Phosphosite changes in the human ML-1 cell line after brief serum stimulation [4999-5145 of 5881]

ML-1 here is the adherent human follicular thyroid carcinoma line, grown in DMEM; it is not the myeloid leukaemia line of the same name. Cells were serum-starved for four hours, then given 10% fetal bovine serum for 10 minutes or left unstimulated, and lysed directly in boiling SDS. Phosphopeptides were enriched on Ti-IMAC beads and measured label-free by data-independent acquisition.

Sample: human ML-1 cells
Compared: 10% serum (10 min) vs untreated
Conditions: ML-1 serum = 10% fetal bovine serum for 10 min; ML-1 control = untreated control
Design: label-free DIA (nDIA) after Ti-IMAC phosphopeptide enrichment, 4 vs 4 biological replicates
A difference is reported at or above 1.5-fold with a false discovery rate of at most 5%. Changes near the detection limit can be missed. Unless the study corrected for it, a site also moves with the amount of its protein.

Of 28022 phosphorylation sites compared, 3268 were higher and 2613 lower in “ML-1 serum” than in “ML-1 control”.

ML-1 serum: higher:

| gene | site | protein id | name | factor | replicates agreeing |
| --- | --- | --- | --- | --- | --- |
| PTPDC1 | S505 | A2A3K4 | Protein tyrosine phosphatase domain-containing protein 1 | 2-fold | 4/4 |
| FOXK1 | S428 | P85037 | Forkhead box protein K1 | 2-fold | 4/4 |
| KIAA0930 | T293 | Q6ICG6 | Uncharacterized protein KIAA0930 | 2-fold | 4/4 |
| CEP97 | S500 | Q8IW35 | Centrosomal protein of 97 kDa | 2-fold | 4/4 |
| CBX6 | S15 | O95503 | Chromobox protein homolog 6 | 2-fold | 4/4 |
| OPTN | S342 | Q96CV9 | Optineurin | 2-fold | 4/4 |
| CEP104 | S357 | O60308 | Centrosomal protein of 104 kDa | 2-fold | 4/4 |
| ALKBH5 | S361 | Q6P6C2 | RNA demethylase ALKBH5 | 2-fold | 4/4 |
| RSF1 | S392 | Q96T23 | Remodeling and spacing factor 1 | 2-fold | 4/4 |
| RNF31 | S383 | Q96EP0 | E3 ubiquitin-protein ligase RNF31 | 2-fold | 4/4 |
| ATP8B2 | S1175 | P98198 | Phospholipid-transporting ATPase ID | 2-fold | 4/4 |
| RFX5 | S605 | P48382 | DNA-binding protein RFX5 | 2-fold | 4/4 |
| ARHGEF17 | S527 | Q96PE2 | Rho guanine nucleotide exchange factor 17 | 2-fold | 4/4 |
| MAP2K2 | S226 | P36507 | Dual specificity mitogen-activated protein kinase kinase 2 | 2-fold | 4/4 |
| EPS8 | S685 | Q12929 | Epidermal growth factor receptor kinase substrate 8 | 2-fold | 4/4 |
| ARAP1 | S738 | Q96P48 | Arf-GAP with Rho-GAP domain, ANK repeat and PH domain-containing protein 1 | 2-fold | 4/4 |
| MTMR6 | S561 | Q9Y217 | Phosphatidylinositol-3,5-bisphosphate 3-phosphatase MTMR6 | 2-fold | 4/4 |
| AXL | Y866 | P30530 | Tyrosine-protein kinase receptor UFO | 2-fold | 4/4 |
| IRS1 | S413 | P35568 | Insulin receptor substrate 1 | 2-fold | 4/4 |
| KIAA0930 | S306 | Q6ICG6 | Uncharacterized protein KIAA0930 | 2-fold | 4/4 |
| IQGAP3 | S1424 | Q86VI3 | Ras GTPase-activating-like protein IQGAP3 | 2-fold | 4/4 |
| TCF12 | S67 | Q99081 | Transcription factor 12 | 2-fold | 4/4 |
| RAPH1 | S610 | Q70E73 | Ras-associated and pleckstrin homology domains-containing protein 1 | 2-fold | 4/4 |
| TRRAP | S2051 | Q9Y4A5 | Transformation/transcription domain-associated protein | 2-fold | 4/4 |
| RANBP2 | T1761 | P49792 | E3 SUMO-protein ligase RanBP2 | 2-fold | 4/4 |
| SUGT1 | T265 | Q9Y2Z0 | Protein SGT1 homolog | 2-fold | 4/4 |
| CDC42EP1 | T34 | Q00587 | Cdc42 effector protein 1 | 2-fold | 4/4 |
| ARHGAP29 | S1019 | Q52LW3 | Rho GTPase-activating protein 29 | 2-fold | 4/4 |
| FAM83G | S634 | A6ND36 | Protein FAM83G | 2-fold | 4/4 |
| PHLDA3 | S119 | Q9Y5J5 | Pleckstrin homology-like domain family A member 3 | 2-fold | 4/4 |
| DUSP16 | S501 | Q9BY84 | Dual specificity protein phosphatase 16 | 2-fold | 4/4 |
| CEP41 | S363 | Q9BYV8 | Centrosomal protein of 41 kDa | 2-fold | 4/4 |
| DGCR2 | S542 | P98153 | Integral membrane protein DGCR2/IDD | 2-fold | 4/4 |
| EML3 | S198 | Q32P44 | Echinoderm microtubule-associated protein-like 3 | 2-fold | 4/4 |
| NCOR2 | S1066 | Q9Y618 | Nuclear receptor corepressor 2 | 2-fold | 4/4 |
| BNIP3L | S164 | O60238 | BCL2/adenovirus E1B 19 kDa protein-interacting protein 3-like | 2-fold | 4/4 |
| ZC3H11A | S761 | O75152 | Zinc finger CCCH domain-containing protein 11A | 2-fold | 4/4 |
| SERBP1 | S330 | Q8NC51 | SERPINE1 mRNA-binding protein 1 | 2-fold | 4/4 |
| SOS1 | S1161 | Q07889 | Son of sevenless homolog 1 | 2-fold | 4/4 |
| COBLL1 | S1070 | Q53SF7 | Cordon-bleu protein-like 1 | 2-fold | 4/4 |
| EIF4ENIF1 | S513 | Q9NRA8 | Eukaryotic translation initiation factor 4E transporter | 2-fold | 4/4 |
| EPRS1 | S747 | P07814 | Bifunctional glutamate/proline--tRNA ligase | 2-fold | 4/4 |
| TWF1 | S143 | Q12792 | Twinfilin-1 | 1.9-fold | 4/4 |
| TRERF1 | T746 | Q96PN7 | Transcriptional-regulating factor 1 | 1.9-fold | 4/4 |
| TRERF1 | T743 | Q96PN7 | Transcriptional-regulating factor 1 | 1.9-fold | 4/4 |
| SEPTIN2 | T14 | Q15019 | Septin-2 | 1.9-fold | 4/4 |
| KCNQ5 | S831 | Q9NR82 | Potassium voltage-gated channel subfamily KQT member 5 | 1.9-fold | 4/4 |
| SEC16A | T2054 | O15027 | Protein transport protein Sec16A | 1.9-fold | 4/4 |
| OXSR1 | T185 | O95747 | Serine/threonine-protein kinase OSR1 | 1.9-fold | 4/4 |
| CAMSAP3 | S368 | Q9P1Y5 | Calmodulin-regulated spectrin-associated protein 3 | 1.9-fold | 4/4 |
| PXN | S106 | P49023 | Paxillin | 1.9-fold | 4/4 |
| STX16 | S246 | O14662 | Syntaxin-16 | 1.9-fold | 4/4 |
| ATG9A | S761 | Q7Z3C6 | Autophagy-related protein 9A | 1.9-fold | 4/4 |
| EIF2AK3 | S715 | Q9NZJ5 | Eukaryotic translation initiation factor 2-alpha kinase 3 | 1.9-fold | 4/4 |
| TAOK2 | S9 | Q9UL54 | Serine/threonine-protein kinase TAO2 | 1.9-fold | 4/4 |
| RPS6KA6 | S378 | Q9UK32 | Ribosomal protein S6 kinase alpha-6 | 1.9-fold | 4/4 |
| MAP1B | S1260 | P46821 | Microtubule-associated protein 1B | 1.9-fold | 4/4 |
| FOXK2 | S381 | Q01167 | Forkhead box protein K2 | 1.9-fold | 4/4 |
| PPP1R12A | S903 | O14974 | Protein phosphatase 1 regulatory subunit 12A | 1.9-fold | 4/4 |
| CLCC1 | S438 | Q96S66 | Chloride channel CLIC-like protein 1 | 1.9-fold | 4/4 |
| MTDH | S298 | Q86UE4 | Protein LYRIC | 1.9-fold | 4/4 |
| PPP1R12B | S420 | O60237 | Protein phosphatase 1 regulatory subunit 12B | 1.9-fold | 4/4 |
| SLC12A2 | T230 | P55011 | Solute carrier family 12 member 2 | 1.9-fold | 4/4 |
| FLNA | S11 | P21333 | Filamin-A | 1.9-fold | 4/4 |
| PRICKLE2 | S731 | Q7Z3G6 | Prickle-like protein 2 | 1.9-fold | 4/4 |
| PPIP5K2 | S1016 | O43314 | Inositol hexakisphosphate and diphosphoinositol-pentakisphosphate kinase 2 | 1.9-fold | 4/4 |
| DMXL2 | S2399 | Q8TDJ6 | DmX-like protein 2 | 1.9-fold | 4/4 |
| PRRC2A | S1788 | P48634 | Protein PRRC2A | 1.9-fold | 4/4 |
| DTX2 | S236 | Q86UW9 | Probable E3 ubiquitin-protein ligase DTX2 | 1.9-fold | 4/4 |
| PPP2R5B | S16 | Q15173 | Serine/threonine-protein phosphatase 2A 56 kDa regulatory subunit beta isoform | 1.9-fold | 4/4 |
| TBC1D22B | S116 | Q9NU19 | TBC1 domain family member 22B | 1.9-fold | 4/4 |
| AFDN | S1774 | P55196 | Afadin | 1.9-fold | 4/4 |
| ATXN1L | S615 | P0C7T5 | Ataxin-1-like | 1.9-fold | 4/4 |
| ARHGEF16 | S208 | Q5VV41 | Rho guanine nucleotide exchange factor 16 | 1.9-fold | 4/4 |

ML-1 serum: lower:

| symbol | site | protein id | name | factor | replicates agreeing |
| --- | --- | --- | --- | --- | --- |
| DCP1B | S566 | Q8IZD4 | mRNA-decapping enzyme 1B | 1.6-fold | 4/4 |
| MCM9 | S571 | Q9NXL9 | DNA helicase MCM9 | 1.6-fold | 4/4 |
| ANK2 | S3823 | Q01484 | Ankyrin-2 | 1.6-fold | 4/4 |
| CIT | S480 | O14578 | Citron Rho-interacting kinase | 1.6-fold | 4/4 |
| EDC4 | S723 | Q6P2E9 | Enhancer of mRNA-decapping protein 4 | 1.6-fold | 4/4 |
| ACTMAP | S14 | Q5BKX5 | Actin maturation protease | 1.6-fold | 4/4 |
| EIF4ENIF1 | S587 | Q9NRA8 | Eukaryotic translation initiation factor 4E transporter | 1.6-fold | 4/4 |
| AFDN | S1107 | P55196 | Afadin | 1.6-fold | 4/4 |
| CDC42EP4 | S105 | Q9H3Q1 | Cdc42 effector protein 4 | 1.6-fold | 4/4 |
| PLEKHA5 | S568 | Q9HAU0 | Pleckstrin homology domain-containing family A member 5 | 1.6-fold | 4/4 |
| KIF13B | S1410 | Q9NQT8 | Kinesin-like protein KIF13B | 1.6-fold | 4/4 |
| NR3C2 | S259 | P08235 | Mineralocorticoid receptor | 1.6-fold | 4/4 |
| ARHGAP39 | S366 | Q9C0H5 | Rho GTPase-activating protein 39 | 1.6-fold | 4/4 |
| TNS1 | S1228 | Q9HBL0 | Tensin-1 | 1.6-fold | 4/4 |
| CNNM3 | S673 | Q8NE01 | Metal transporter CNNM3 | 1.6-fold | 4/4 |
| TAF4 | S543 | O00268 | Transcription initiation factor TFIID subunit 4 | 1.6-fold | 4/4 |
| CSRP1 | S81 | P21291 | Cysteine and glycine-rich protein 1 | 1.6-fold | 4/4 |
| IMUP | S29 | Q9GZP8 | Immortalization up-regulated protein | 1.6-fold | 4/4 |
| SLC39A10 | T553 | Q9ULF5 | Zinc transporter ZIP10 | 1.6-fold | 4/4 |
| PALLD | S401 | Q8WX93 | Palladin | 1.6-fold | 4/4 |
| CDCA2 | S936 | Q69YH5 | Cell division cycle-associated protein 2 | 1.6-fold | 4/4 |
| SRRM2 | S357 | Q9UQ35 | Serine/arginine repetitive matrix protein 2 | 1.6-fold | 4/4 |
| NACAD | S1303 | O15069 | NAC-alpha domain-containing protein 1 | 1.5-fold | 4/4 |
| DIDO1 | S1019 | Q9BTC0 | Death-inducer obliterator 1 | 1.5-fold | 4/4 |
| EFR3B | S689 | Q9Y2G0 | Protein EFR3 homolog B | 1.5-fold | 4/4 |
| PHLDB2 | S513 | Q86SQ0 | Pleckstrin homology-like domain family B member 2 | 1.5-fold | 4/4 |
| AAK1 | S731 | Q2M2I8 | AP2-associated protein kinase 1 | 1.5-fold | 4/4 |
| RIF1 | S2144 | Q5UIP0 | Telomere-associated protein RIF1 | 1.5-fold | 4/4 |
| PPFIA1 | S1172 | Q13136 | Liprin-alpha-1 | 1.5-fold | 4/4 |
| PEAK1 | S819 | Q9H792 | Inactive tyrosine-protein kinase PEAK1 | 1.5-fold | 4/4 |
| KIF2C | S187 | Q99661 | Kinesin-like protein KIF2C | 1.5-fold | 4/4 |
| SPEG | S488 | Q15772 | Striated muscle preferentially expressed protein kinase | 1.5-fold | 4/4 |
| POP1 | S927 | Q99575 | Ribonucleases P/MRP protein subunit POP1 | 1.5-fold | 4/4 |
| ERBB2 | T1166 | P04626 | Receptor tyrosine-protein kinase erbB-2 | 1.5-fold | 4/4 |
| TRPM7 | S1404 | Q96QT4 | Transient receptor potential cation channel subfamily M member 7 | 1.5-fold | 4/4 |
| PTPN13 | S240 | Q12923 | Tyrosine-protein phosphatase non-receptor type 13 | 1.5-fold | 4/4 |
| ATXN7L3B | S92 | Q96GX2 | Ataxin-7-like protein 3B | 1.5-fold | 4/4 |
| CHAMP1 | S142 | Q96JM3 | Chromosome alignment-maintaining phosphoprotein 1 | 1.5-fold | 4/4 |
| RAB11FIP1 | S529 | Q6WKZ4 | Rab11 family-interacting protein 1 | 1.5-fold | 4/4 |
| TAGLN2 | T180 | P37802 | Transgelin-2 | 1.5-fold | 4/4 |
| ROR1 | S776 | Q01973 | Inactive tyrosine-protein kinase transmembrane receptor ROR1 | 1.5-fold | 4/4 |
| HDAC4 | S210 | P56524 | Histone deacetylase 4 | 1.5-fold | 4/4 |
| ARHGAP23 | S372 | Q9P227 | Rho GTPase-activating protein 23 | 1.5-fold | 4/4 |
| PLCD3 | T37 | Q8N3E9 | 1-phosphatidylinositol 4,5-bisphosphate phosphodiesterase delta-3 | 1.5-fold | 4/4 |
| PCNX3 | S392 | Q9H6A9 | Pecanex-like protein 3 | 1.5-fold | 4/4 |
| UVRAG | S498 | Q9P2Y5 | UV radiation resistance-associated gene protein | 1.5-fold | 4/4 |
| NRK | T35 | Q7Z2Y5 | Nik-related protein kinase | 1.5-fold | 4/4 |
| RAF1 | S296 | P04049 | RAF proto-oncogene serine/threonine-protein kinase | 1.5-fold | 4/4 |
| BAG3 | S386 | O95817 | BAG family molecular chaperone regulator 3 | 1.5-fold | 4/4 |
| PUM1 | S209 | Q14671 | Pumilio homolog 1 | 1.5-fold | 4/4 |
| ERBIN | S872 | Q96RT1 | Erbin | 1.5-fold | 4/4 |
| PHF2 | S899 | O75151 | Lysine-specific demethylase PHF2 | 1.5-fold | 4/4 |
| ABL2 | S620 | P42684 | Tyrosine-protein kinase ABL2 | 1.5-fold | 4/4 |
| NHSL3 | S504 | Q9P206 | NHS-like protein 3 | 1.5-fold | 4/4 |
| RGL1 | S392 | Q9NZL6 | Ral guanine nucleotide dissociation stimulator-like 1 | 1.5-fold | 4/4 |
| PRKD3 | S41 | O94806 | Serine/threonine-protein kinase D3 | 1.5-fold | 4/4 |
| RBM12B | S278 | Q8IXT5 | RNA-binding protein 12B | 1.5-fold | 4/4 |
| RBM12B | S280 | Q8IXT5 | RNA-binding protein 12B | 1.5-fold | 4/4 |
| PPFIA3 | S645 | O75145 | Liprin-alpha-3 | 1.5-fold | 4/4 |
| MAP2 | T1254 | P11137 | Microtubule-associated protein 2 | 1.5-fold | 4/4 |
| PLEKHG3 | S433 | A1L390 | Pleckstrin homology domain-containing family G member 3 | 1.5-fold | 4/4 |
| C1orf43 | Y223 | Q9BWL3 | Protein C1orf43 | 1.5-fold | 4/4 |
| PCDH7 | S1011 | O60245 | Protocadherin-7 | 1.5-fold | 4/4 |
| AKNA | S316 | Q7Z591 | Microtubule organization protein AKNA | 1.5-fold | 4/4 |
| PRR12 | S332 | Q9ULL5 | Proline-rich protein 12 | 1.5-fold | 4/4 |
| ABL1 | S683 | P00519 | Tyrosine-protein kinase ABL1 | 1.5-fold | 4/4 |
| RPS6KC1 | S423 | Q96S38 | Ribosomal protein S6 kinase delta-1 | 1.5-fold | 4/4 |
| ANLN | S182 | Q9NQW6 | Anillin | 1.5-fold | 4/4 |
| PYM1 | T25 | Q9BRP8 | Partner of Y14 and mago | 1.5-fold | 4/4 |
| PPP1R9A | S338 | Q9ULJ8 | Neurabin-1 | 1.5-fold | 4/4 |
| ITPRID2 | S92 | P28290 | Protein ITPRID2 | 1.5-fold | 4/4 |
| DMD | S3549 | P11532 | Dystrophin | 1.5-fold | 4/4 |
| CDK13 | S439 | Q14004 | Cyclin-dependent kinase 13 | 1.5-fold | 4/4 |